**Clostridioides difficile CD630_35950 Aminopeptidase**

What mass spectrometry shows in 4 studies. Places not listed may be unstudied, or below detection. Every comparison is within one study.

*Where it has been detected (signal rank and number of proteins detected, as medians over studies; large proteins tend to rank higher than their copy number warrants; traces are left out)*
  cultured cells — no. 490 of 1600 (3 studies, 490 to 520)
  cultured cells (Clostridioides difficile with Agathobacter rectalis) — no. 570 of 1700 (1 study)

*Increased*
  spores vs vegetative cells [spores of Clostridioides difficile 630 vs vegetative cells of Clostridioides difficile 630 grown in culture]: 6.1× (n=3)